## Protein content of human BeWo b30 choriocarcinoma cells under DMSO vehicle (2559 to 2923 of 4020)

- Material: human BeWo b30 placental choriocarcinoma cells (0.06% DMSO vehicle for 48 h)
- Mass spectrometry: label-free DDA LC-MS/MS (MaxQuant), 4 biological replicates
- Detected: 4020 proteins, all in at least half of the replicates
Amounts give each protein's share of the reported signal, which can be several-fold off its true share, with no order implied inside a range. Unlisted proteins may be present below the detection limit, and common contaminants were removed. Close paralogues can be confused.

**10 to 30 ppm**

- ABCG2
- ACACA
- ACAD9
- ACADSB
- ACBD5
- ACYP1
- AFTPH
- AGL
- AIDA
- AKAP13
- AMOTL2
- ANAPC7
- AP1G1
- AP3D1
- AP3M1
- APLP2
- APOL2
- APPL1
- ARF6
- ARHGEF5
- ARID2
- ARIH2
- ARL2BP
- ARPC1A
- ATE1
- ATL2
- ATXN3
- BAG5
- BAIAP2
- BCKDHA
- BLOC1S2
- BRD8
- BRMS1L
- BROX
- BSDC1
- C12orf57
- C1orf21
- CASP8
- CAV1
- CBFB
- CBL
- CBLL1
- CCDC51
- CCDC86
- CD63
- CDC73
- CDCA5
- CDK7
- CHCHD1
- CHCHD6
- CHID1
- CHMP2A
- CHMP6
- CLASP2
- CLASRP
- CLPTM1
- CLUH
- CNOT9
- CNP
- COBL
- COL4A2
- COMMD6
- COMMD9
- COPRS
- CPSF1
- CRAT
- CRNKL1
- CTSA
- CYB5R2
- CYFIP1
- CYFIP2
- CYRIB
- DAP
- DCAF7
- DLG5
- DNAH10
- DNAJB9
- DNAJC17
- DNTTIP1
- DPM1
- DPM3
- DST
- DUSP12
- E2F4
- EFCAB14
- EHBP1
- EHMT2
- EIF2B1
- EIF2B3
- ELF1
- EMC2
- EMSY
- EP300
- EPPK1
- EXOSC7
- FADS2
- FAF1
- FAH
- FAM107B
- FERMT2
- FERRY3
- FKBP7
- FLAD1
- FLII
- FNBP1
- FOS
- FOSL2
- FOXK1
- FREM2
- FRG1
- GAN
- GATA2
- GATD1
- GEMIN2
- GEMIN5
- GEMIN6
- GINS4
- GLUL
- GNE
- GNPNAT1
- GOLGA7
- GPALPP1
- GPD1L
- GPS1
- GPX8
- GTF2H5
- GTF3C4
- GTF3C5
- GYG1
- H1-3
- HAX1
- HELLS
- HEXA
- HIRIP3
- HK1
- HMG20B
- HOOK2
- HPF1
- HSF1
- IL6ST
- IMPDH1
- IPO11
- IRF3
- IRF6
- KHDC1L
- KIF11
- KIF22
- KIFC1
- KLC2
- KLC4
- KNL1
- LANCL1
- LANCL2
- LARP7
- LRRC40
- MACF1
- MAP1LC3B
- MAP2K2
- MAPK14
- MAPT
- MAVS
- MCCC2
- MEAK7
- MIPEP
- MLF2
- MPRIP
- MRM3
- MRPL28
- MRPL32
- MRPL34
- MRPL57
- MRTO4
- MSN
- MT-ATP8
- MTARC1
- MTR
- MTX1
- MYBBP1A
- MYO18B
- MZT2A
- NAT10
- NCBP2
- NCOA5
- NDUFA9
- NDUFAF3
- NDUFB4
- NDUFB8
- NDUFS7
- NECAP1
- NEDD1
- NENF
- NFYB
- NIPBL
- NKAP
- NKTR
- NOB1
- NOP14
- NQO2
- NR2F6
- NRF1
- NSMCE3
- NUDT3
- NUP160
- NUP210
- NUP42
- NUP85
- OGA
- ORC2
- OSBP
- PALM2AKAP2
- PCYOX1
- PDE12
- PDZD11
- PGM2
- PHACTR4
- PHF23
- PHF6
- PHF8
- PIK3R4
- PIKFYVE
- PLAA
- PLBD2
- PLXNB2
- POGZ
- POLDIP2
- POM121
- PPFIA1
- PPFIBP1
- PPL
- PPP1R11
- PPP1R12C
- PPP1R8
- PRCP
- PRIM1
- PRKRIP1
- PRPF18
- PRPF38A
- PRR14L
- PRR15
- PSTPIP2
- PTER
- PTGR1
- PURA
- PYGO2
- RAB1B
- RAB25
- RAB35
- RAB3GAP2
- RAB5A
- RABGAP1L
- RABGGTA
- RAD23A
- RAD50
- RAD51AP1
- RAP2B
- RBBP5
- RBM22
- RBM5
- RBM7
- RDH13
- RECQL
- REXO4
- RING1
- RMDN3
- RNASEH2C
- ROCK2
- RRAS2
- RRP1B
- RRP8
- RXRA
- SALL4
- SARS2
- SCAMP2
- SCYL1
- SDF2
- SGO2
- SGPL1
- SKIC2
- SLC4A2
- SMARCC2
- SMC5
- SNAPIN
- SNF8
- SNRNP40
- SNX1
- SPAG5
- SPAST
- SPATC1L
- SPDL1
- SPEN
- SPIN1
- SPR
- SPTLC1
- SPTY2D1
- SREK1IP1
- SS18
- SSBP3
- STAMBP
- STK10
- STK4
- STT3B
- STXBP2
- SVIL
- SYMPK
- SZRD1
- TAB1
- TAB2
- TADA3
- TAF6
- TBCC
- TBL3
- TFAP4
- THOC1
- TIMM8A
- TIMM8B
- TMEM205
- TMEM214
- TNS3
- TP53BP2
- TPP1
- TRIP13
- TRMT6
- TWF2
- UBE2D2
- UBE2E2
- UBE2R2
- UBLCP1
- UBXN4
- UFD1
- UPF3B
- USP36
- VGLL4
- VPS13D
- WDR18
- WDR44
- WDR74
- WDR89
- WIPF1
- WNK1
- WWTR1
- XPOT
- ZBTB7B
- ZC3H8
- ZFPL1
- ZNF281
- ZNF519
- ZSCAN16

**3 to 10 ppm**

- ATPAF1
- CAMSAP1
- DDX20
- ELOA
- FILIP1L
- HMGN5
- KLRG2
- MAPK1
- NBN
- NDUFB6
- NIT1
- NKRF
- NT5C3A
- QDPR
- RBBP8NL
- TBC1D4
- THOC7
- VPS52